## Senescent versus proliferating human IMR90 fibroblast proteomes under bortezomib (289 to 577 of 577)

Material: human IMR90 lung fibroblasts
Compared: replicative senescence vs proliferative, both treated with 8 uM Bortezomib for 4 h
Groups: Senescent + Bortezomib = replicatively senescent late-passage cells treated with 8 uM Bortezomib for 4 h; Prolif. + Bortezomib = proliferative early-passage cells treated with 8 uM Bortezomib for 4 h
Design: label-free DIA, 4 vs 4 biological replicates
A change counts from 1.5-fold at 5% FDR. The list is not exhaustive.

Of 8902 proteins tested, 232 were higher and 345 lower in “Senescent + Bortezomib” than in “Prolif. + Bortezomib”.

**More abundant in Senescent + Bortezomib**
Gene	Name	Factor	Same direction in
MOCOS	Molybdenum cofactor sulfurase	1.6-fold	4/4
SOCS2	Suppressor of cytokine signaling 2	1.6-fold	4/4
SPON2	Spondin-2	1.6-fold	4/4
SIAE	Sialate O-acetylesterase	1.6-fold	4/4
GSTK1	Glutathione S-transferase kappa 1	1.6-fold	4/4
IRS2	Insulin receptor substrate 2	1.6-fold	4/4
CTSB	Cathepsin B	1.6-fold	4/4
METTL25	Probable methyltransferase-like protein 25	1.6-fold	4/4
SERPINE2	Glia-derived nexin	1.6-fold	4/4
CD82	CD82 antigen	1.6-fold	4/4
APOL2	Apolipoprotein L2	1.6-fold	4/4
NES	Nestin	1.6-fold	4/4
EDIL3	EGF-like repeat and discoidin I-like domain-containing protein 3	1.6-fold	4/4
TP53I3	Quinone oxidoreductase PIG3	1.6-fold	4/4
ARMCX6	Protein ARMCX6	1.6-fold	4/4
SPATA20	Spermatogenesis-associated protein 20	1.6-fold	4/4
EHHADH	Peroxisomal bifunctional enzyme	1.6-fold	4/4
DYNLT3	Dynein light chain Tctex-type 3	1.6-fold	4/4
NUDT18	8-oxo-dGDP phosphatase NUDT18	1.6-fold	4/4
TNFSF4	Tumor necrosis factor ligand superfamily member 4	1.6-fold	4/4
AHNAK2	Protein AHNAK2	1.6-fold	4/4
ACSF2	Medium-chain acyl-CoA ligase ACSF2, mitochondrial	1.6-fold	4/4
AIG1	Androgen-induced gene 1 protein	1.6-fold	4/4
TPCN1	Two pore channel protein 1	1.6-fold	4/4
AMPD3	AMP deaminase 3	1.6-fold	4/4
STARD5	StAR-related lipid transfer protein 5	1.6-fold	4/4
SGSH	N-sulphoglucosamine sulphohydrolase	1.6-fold	4/4
TRADD	Tumor necrosis factor receptor type 1-associated DEATH domain protein	1.6-fold	4/4
EPS8L2	Epidermal growth factor receptor kinase substrate 8-like protein 2	1.6-fold	4/4
ABCA1	Phospholipid-transporting ATPase ABCA1	1.6-fold	4/4
GAA	Lysosomal alpha-glucosidase	1.6-fold	4/4
ITPRID2	Protein ITPRID2	1.6-fold	4/4
MVP	Major vault protein	1.6-fold	4/4
DPP4	Dipeptidyl peptidase 4	1.6-fold	4/4
IDS	Iduronate 2-sulfatase	1.6-fold	4/4
LIPA	Lysosomal acid lipase/cholesteryl ester hydrolase	1.6-fold	4/4
NRBP2	Nuclear receptor-binding protein 2	1.6-fold	4/4
DOK1	Docking protein 1	1.6-fold	4/4
CCDC149	Coiled-coil domain-containing protein 149	1.6-fold	4/4
HMGA2	High mobility group AT-hook 2	1.6-fold	4/4
NDRG1	Protein NDRG1	1.6-fold	4/4
SULT1A1	Sulfotransferase 1A1	1.6-fold	4/4
PLOD2	Procollagen-lysine,2-oxoglutarate 5-dioxygenase 2	1.6-fold	4/4
KIAA1217	Sickle tail protein homolog	1.6-fold	4/4
TM7SF2	Delta(14)-sterol reductase TM7SF2	1.6-fold	4/4
NNMT	Nicotinamide N-methyltransferase	1.6-fold	4/4
MMAA	Methylmalonic aciduria type A protein, mitochondrial	1.6-fold	4/4
CMBL	Carboxymethylenebutenolidase homolog	1.6-fold	4/4
TMEM35A	Novel acetylcholine receptor chaperone	1.6-fold	4/4
SCRN2	Secernin-2	1.5-fold	4/4
OAF	Out at first protein homolog	1.5-fold	4/4
MFSD6	Major facilitator superfamily domain-containing protein 6	1.5-fold	4/4
PCDHGA12	Protocadherin gamma-A12	1.5-fold	4/4
PRKG1	cGMP-dependent protein kinase 1	1.5-fold	4/4
CAVIN4	Caveolae-associated protein 4	1.5-fold	4/4
RGS20	Regulator of G-protein signaling 20	1.5-fold	4/4
TMEM175	Endosomal/lysosomal proton channel TMEM175	1.5-fold	4/4
DKK3	Dickkopf-related protein 3	1.5-fold	4/4
PTPRM	Receptor-type tyrosine-protein phosphatase mu	1.5-fold	4/4
UAP1L1	UDP-N-acetylhexosamine pyrophosphorylase-like protein 1	1.5-fold	4/4
DNASE1L1	Deoxyribonuclease-1-like 1	1.5-fold	4/4
COL18A1	Collagen alpha-1(XVIII) chain	1.5-fold	4/4
PPP1R3C	Protein phosphatase 1 regulatory subunit 3C	1.5-fold	4/4
CYP2U1	Cytochrome P450 2U1	1.5-fold	4/4
ANO10	Anoctamin-10	1.5-fold	4/4
ARSA	Arylsulfatase A	1.5-fold	4/4
PYROXD2	Pyridine nucleotide-disulfide oxidoreductase domain-containing protein 2	1.5-fold	4/4
C1GALT1	Glycoprotein-N-acetylgalactosamine 3-beta-galactosyltransferase 1	1.5-fold	4/4
FAS	Tumor necrosis factor receptor superfamily member 6	1.5-fold	4/4
STRADB	STE20-related kinase adapter protein beta	1.5-fold	4/4
CCBE1	Collagen and calcium-binding EGF domain-containing protein 1	1.5-fold	4/4
SLC67A1	Solute carrier family 67 member A1	1.5-fold	4/4
SELENBP1	Methanethiol oxidase	1.5-fold	4/4
PLBD2	Putative phospholipase B-like 2	1.5-fold	4/4
GALNT15	Polypeptide N-acetylgalactosaminyltransferase 15	1.5-fold	4/4
MYO18A	Unconventional myosin-XVIIIa	1.5-fold	4/4
PPP1R14A	Protein phosphatase 1 regulatory subunit 14A	1.5-fold	4/4
CD46	Membrane cofactor protein	1.5-fold	4/4
TAP1	Antigen peptide transporter 1	1.5-fold	4/4
PAMR1	Inactive serine protease PAMR1	1.5-fold	4/4
COPZ2	Coatomer subunit zeta-2	1.5-fold	4/4
LPXN	Leupaxin	1.5-fold	4/4
ALDH6A1	Methylmalonate-semialdehyde/malonate-semialdehyde dehydrogenase [acylating], mitochondrial	1.5-fold	4/4
TOB1	Protein Tob1	1.5-fold	4/4
NLRX1	NLR family member X1	1.5-fold	4/4
PGK2	Phosphoglycerate kinase 2	1.5-fold	4/4
HINT3	Adenosine 5'-monophosphoramidase HINT3	1.5-fold	4/4
ASAH1	Acid ceramidase	1.5-fold	4/4
ABHD6	Monoacylglycerol lipase ABHD6	1.5-fold	4/4
CDKN2A	Cyclin-dependent kinase inhibitor 2A	1.5-fold	4/4
SHROOM3	Protein Shroom3	1.5-fold	4/4
LACTB	Serine beta-lactamase-like protein LACTB, mitochondrial	1.5-fold	4/4

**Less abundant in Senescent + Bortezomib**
Symbol	Description	Factor	Same direction in
ESPL1	Separin	1.7-fold	4/4
MKI67	Proliferation marker protein Ki-67	1.7-fold	4/4
SPRY2	Protein sprouty homolog 2	1.7-fold	4/4
ZNF22	Zinc finger protein 22	1.7-fold	4/4
ALKBH2	DNA oxidative demethylase ALKBH2	1.7-fold	4/4
UBE2C	Ubiquitin-conjugating enzyme E2 C	1.7-fold	4/4
H2BK1	Histone H2B type 2-K1	1.7-fold	4/4
NQO1	NAD(P)H dehydrogenase [quinone] 1	1.7-fold	4/4
SNCG	Gamma-synuclein	1.7-fold	4/4
CENPO	Centromere protein O	1.7-fold	4/4
RFLNB	Refilin-B	1.7-fold	4/4
ZNF93	Zinc finger protein 93	1.7-fold	3/3
EGR1	Early growth response protein 1	1.7-fold	4/4
H2AX	Histone H2AX	1.7-fold	4/4
F2RL2	Proteinase-activated receptor 3	1.7-fold	3/3
H1-3	Histone H1.3	1.7-fold	4/4
CDT1	DNA replication factor Cdt1	1.7-fold	4/4
ASF1B	Histone chaperone ASF1B	1.7-fold	4/4
ZNF362	Zinc finger protein 362	1.7-fold	4/4
NDFIP1	NEDD4 family-interacting protein 1	1.7-fold	4/4
LMO4	LIM domain transcription factor LMO4	1.7-fold	4/4
PHLDB2	Pleckstrin homology-like domain family B member 2	1.7-fold	4/4
CDC20	Cell division cycle protein 20 homolog	1.7-fold	4/4
NSD2	Histone-lysine N-methyltransferase NSD2	1.7-fold	4/4
CEMIP	Cell migration-inducing and hyaluronan-binding protein	1.7-fold	3/3
CCNF	Cyclin-F	1.7-fold	4/4
WEE1	Wee1-like protein kinase	1.7-fold	4/4
BARD1	BRCA1-associated RING domain protein 1	1.7-fold	4/4
SSBP3	Single-stranded DNA-binding protein 3	1.7-fold	4/4
DUT	Deoxyuridine 5'-triphosphate nucleotidohydrolase, mitochondrial	1.7-fold	4/4
AFAP1L1	Actin filament-associated protein 1-like 1	1.7-fold	2/2
FAM111B	Serine protease FAM111B	1.7-fold	4/4
CCNA2	Cyclin-A2	1.7-fold	4/4
DDX19B	ATP-dependent RNA helicase DDX19B	1.7-fold	4/4
CDCA5	Sororin	1.7-fold	4/4
GEM	GTP-binding protein GEM	1.7-fold	4/4
BRIP1	Fanconi anemia group J protein	1.7-fold	4/4
FANCE	Fanconi anemia group E protein	1.7-fold	4/4
MCM2	DNA replication licensing factor MCM2	1.7-fold	4/4
GCA	Grancalcin	1.7-fold	4/4
ARHGAP11A	Rho GTPase-activating protein 11A	1.7-fold	4/4
H4C1	Histone H4	1.7-fold	4/4
ENPP1	Ectonucleotide pyrophosphatase/phosphodiesterase family member 1	1.7-fold	4/4
CORIN	Atrial natriuretic peptide-converting enzyme	1.7-fold	3/3
BLM	RecQ-like DNA helicase BLM	1.7-fold	4/4
CENPU	Centromere protein U	1.7-fold	4/4
GINM1	Glycoprotein integral membrane protein 1	1.7-fold	4/4
TMEM59	Transmembrane protein 59	1.7-fold	4/4
NUSAP1	Nucleolar and spindle-associated protein 1	1.7-fold	4/4
CENPM	Centromere protein M	1.6-fold	4/4
LBR	Delta(14)-sterol reductase LBR	1.6-fold	4/4
CDCA7L	Cell division cycle-associated 7-like protein	1.6-fold	4/4
BRCA2	Breast cancer type 2 susceptibility protein	1.6-fold	4/4
KIFC1	Kinesin-like protein KIFC1	1.6-fold	4/4
KITLG	Kit ligand	1.6-fold	4/4
KIF22	Kinesin-like protein KIF22	1.6-fold	4/4
TYMS	Thymidylate synthase	1.6-fold	4/4
CTTNBP2	Cortactin-binding protein 2	1.6-fold	4/4
MCM7	DNA replication licensing factor MCM7	1.6-fold	4/4
SGO2	Shugoshin 2	1.6-fold	4/4
DSP	Desmoplakin	1.6-fold	4/4
ZNF3	Zinc finger protein 3	1.6-fold	4/4
CASP8AP2	CASP8-associated protein 2	1.6-fold	4/4
SYNE2	Nesprin-2	1.6-fold	4/4
KRT8	Keratin, type II cytoskeletal 8	1.6-fold	4/4
SEMA4C	Semaphorin-4C	1.6-fold	4/4
H1-10	Histone H1.10	1.6-fold	4/4
USP1	Ubiquitin carboxyl-terminal hydrolase 1	1.6-fold	4/4
TGFBR1	TGF-beta receptor type-1	1.6-fold	4/4
RNFT2	E3 ubiquitin-protein ligase RNFT2	1.6-fold	4/4
ZNF496	Zinc finger protein 496	1.6-fold	4/4
RNF5	E3 ubiquitin-protein ligase RNF5	1.6-fold	3/3
CTDSPL2	CTD small phosphatase-like protein 2	1.6-fold	4/4
OAS3	2'-5'-oligoadenylate synthase 3	1.6-fold	4/4
KIF18B	Kinesin-like protein KIF18B	1.6-fold	4/4
SGO1	Shugoshin 1	1.6-fold	4/4
TROAP	Tastin	1.6-fold	3/3
CDCA2	Cell division cycle-associated protein 2	1.6-fold	4/4
NCAPH2	Condensin-2 complex subunit H2	1.6-fold	4/4
STIL	SCL-interrupting locus protein	1.6-fold	4/4
MCM6	DNA replication licensing factor MCM6	1.6-fold	4/4
SOX4	Transcription factor SOX-4	1.6-fold	4/4
PCDHGB5	Protocadherin gamma-B5	1.6-fold	4/4
RAD51	DNA repair protein RAD51 homolog 1	1.6-fold	4/4
MCM5	DNA replication licensing factor MCM5	1.6-fold	4/4
SLC1A4	Neutral amino acid transporter A	1.6-fold	4/4
CEP72	Centrosomal protein of 72 kDa	1.6-fold	4/4
DTL	Denticleless protein homolog	1.6-fold	4/4
ID2	DNA-binding protein inhibitor ID-2	1.6-fold	4/4
CDKN1B	Cyclin-dependent kinase inhibitor 1B	1.6-fold	4/4
SPC24	Kinetochore protein Spc24	1.6-fold	4/4
SOX11	Transcription factor SOX-11	1.6-fold	4/4
SNURF	SNRPN upstream reading frame protein	1.6-fold	4/4
MMP1	Interstitial collagenase	1.6-fold	4/4
H3-7	H3.7 histone (putative)	1.6-fold	4/4
DCAF15	DDB1- and CUL4-associated factor 15	1.6-fold	4/4
NCAPD3	Condensin-2 complex subunit D3	1.6-fold	4/4
FANCG	Fanconi anemia group G protein	1.6-fold	4/4
HOXA5	Homeobox protein Hox-A5	1.6-fold	4/4
HMGB2	High mobility group protein B2	1.6-fold	4/4
SOCS5	Suppressor of cytokine signaling 5	1.6-fold	4/4
PIMREG	Protein PIMREG	1.6-fold	4/4
BACE2	Beta-secretase 2	1.6-fold	4/4
PXK	PX domain-containing protein kinase-like protein	1.6-fold	4/4
MCM3	DNA replication licensing factor MCM3	1.6-fold	4/4
SLBP	Histone RNA hairpin-binding protein	1.6-fold	4/4
RNF138	E3 ubiquitin-protein ligase RNF138	1.6-fold	4/4
H2AC21	Histone H2A type 2-B	1.6-fold	4/4
MARCHF3	E3 ubiquitin-protein ligase MARCHF3	1.6-fold	4/4
AXL	Tyrosine-protein kinase receptor UFO	1.6-fold	4/4
SLX4IP	Protein SLX4IP	1.6-fold	4/4
NRP2	Neuropilin-2	1.6-fold	4/4
FLRT2	Leucine-rich repeat transmembrane protein FLRT2	1.6-fold	4/4
NCAPG2	Condensin-2 complex subunit G2	1.6-fold	4/4
NOLC1	Nucleolar and coiled-body phosphoprotein 1	1.6-fold	4/4
MCM4	DNA replication licensing factor MCM4	1.6-fold	4/4
CLDN4	Claudin-4	1.6-fold	4/4
APOBEC3B	DNA dC->dU-editing enzyme APOBEC-3B	1.6-fold	4/4
CENPL	Centromere protein L	1.6-fold	4/4
CEP152	Centrosomal protein of 152 kDa	1.6-fold	4/4
BUB1B	Mitotic checkpoint serine/threonine-protein kinase BUB1 beta	1.6-fold	4/4
FLI1	Friend leukemia integration 1 transcription factor	1.6-fold	4/4
TIMELESS	Protein timeless homolog	1.6-fold	4/4
CRIM1	Cysteine-rich motor neuron 1 protein	1.6-fold	4/4
CTDSP2	Carboxy-terminal domain RNA polymerase II polypeptide A small phosphatase 2	1.6-fold	4/4
ELF4	ETS-related transcription factor Elf-4	1.6-fold	4/4
PREX1	Phosphatidylinositol 3,4,5-trisphosphate-dependent Rac exchanger 1 protein	1.6-fold	4/4
GINS3	DNA replication complex GINS protein PSF3	1.6-fold	4/4
PLEKHG4B	Pleckstrin homology domain-containing family G member 4B	1.6-fold	4/4
EXO1	Exonuclease 1	1.6-fold	4/4
PTTG1	Securin	1.6-fold	4/4
H1-1	Histone H1.1	1.6-fold	4/4
FOXP1	Forkhead box protein P1	1.6-fold	4/4
LIMD2	LIM domain-containing protein 2	1.6-fold	3/3
NCAPH	Condensin complex subunit 2	1.6-fold	4/4
HMGN2	Non-histone chromosomal protein HMG-17	1.6-fold	4/4
CCN2	CCN family member 2	1.6-fold	4/4
KIF15	Kinesin-like protein KIF15	1.6-fold	4/4
CPAP	Centrosomal P4.1-associated protein	1.6-fold	4/4
CENPI	Centromere protein I	1.6-fold	4/4
KIF11	Kinesin-like protein KIF11	1.6-fold	4/4
SDC4	Syndecan-4	1.5-fold	4/4
POLE	DNA polymerase epsilon catalytic subunit A	1.5-fold	4/4
SLC43A3	Equilibrative nucleobase transporter 1	1.5-fold	4/4
ZNF292	Zinc finger protein 292	1.5-fold	4/4
GPRC5A	Retinoic acid-induced protein 3	1.5-fold	4/4
CHSY3	Chondroitin sulfate synthase 3	1.5-fold	4/4
KCNK2	Potassium channel subfamily K member 2	1.5-fold	3/3
H2BC12L	Histone H2B type F-S	1.5-fold	4/4
VGLL3	Transcription cofactor vestigial-like protein 3	1.5-fold	4/4
ORC6	Origin recognition complex subunit 6	1.5-fold	4/4
NCAPG	Condensin complex subunit 3	1.5-fold	4/4
NCAPD2	Condensin complex subunit 1	1.5-fold	4/4
SUSD6	Sushi domain-containing protein 6	1.5-fold	4/4
GAS2L3	GAS2-like protein 3	1.5-fold	4/4
SMC4	Structural maintenance of chromosomes protein 4	1.5-fold	4/4
DSN1	Kinetochore-associated protein DSN1 homolog	1.5-fold	4/4
KIF18A	Kinesin-like protein KIF18A	1.5-fold	4/4
ASF1A	Histone chaperone ASF1A	1.5-fold	4/4
SDC2	Syndecan-2	1.5-fold	4/4
MCAM	Cell surface glycoprotein MUC18	1.5-fold	4/4
CLCF1	Cardiotrophin-like cytokine factor 1	1.5-fold	3/3
CCNB1	G2/mitotic-specific cyclin-B1	1.5-fold	4/4
CKAP2L	Cytoskeleton-associated protein 2-like	1.5-fold	4/4
TK1	Thymidine kinase, cytosolic	1.5-fold	4/4
DPF3	Zinc finger protein DPF3	1.5-fold	4/4
FANCA	Fanconi anemia group A protein	1.5-fold	4/4
SMC2	Structural maintenance of chromosomes protein 2	1.5-fold	4/4
DNMT1	DNA (cytosine-5)-methyltransferase 1	1.5-fold	4/4
DCLK2	Serine/threonine-protein kinase DCLK2	1.5-fold	4/4
AURKB	Aurora kinase B	1.5-fold	4/4
UBE2T	Ubiquitin-conjugating enzyme E2 T	1.5-fold	4/4
XRCC3	DNA repair protein XRCC3	1.5-fold	4/4
JADE1	Protein Jade-1	1.5-fold	4/4
PRSS12	Neurotrypsin	1.5-fold	4/4
FIGNL1	Fidgetin-like protein 1	1.5-fold	4/4
IER2	Immediate early response gene 2 protein	1.5-fold	4/4
BTG3	Protein BTG3	1.5-fold	4/4
H1-2	Histone H1.2	1.5-fold	4/4
RHOBTB3	Rho-related BTB domain-containing protein 3	1.5-fold	4/4
SNCAIP	Synphilin-1	1.5-fold	4/4
RECQL4	ATP-dependent DNA helicase Q4	1.5-fold	4/4
SKA1	SKA complex subunit 1	1.5-fold	4/4
ITPK1	Inositol-tetrakisphosphate 1-kinase	1.5-fold	4/4
LAPTM4A	Lysosomal-associated transmembrane protein 4A	1.5-fold	4/4
RRM2	Ribonucleoside-diphosphate reductase subunit M2	1.5-fold	4/4
CRISPLD2	Cysteine-rich secretory protein LCCL domain-containing 2	1.5-fold	4/4
SETMAR	Histone-lysine N-methyltransferase SETMAR	1.5-fold	4/4
FAM76A	Protein FAM76A	1.5-fold	4/4
SIRPA	Tyrosine-protein phosphatase non-receptor type substrate 1	1.5-fold	4/4
CHAF1A	Chromatin assembly factor 1 subunit A	1.5-fold	4/4
APCDD1L	Protein APCDD1-like	1.5-fold	4/4
COL2A1	Collagen alpha-1(II) chain	1.5-fold	4/4
SIX1	Homeobox protein SIX1	1.5-fold	3/3
KIF4A	Chromosome-associated kinesin KIF4A	1.5-fold	4/4
MTFR2	Mitochondrial fission regulator 2	1.5-fold	4/4
OLFML3	Olfactomedin-like protein 3	1.5-fold	4/4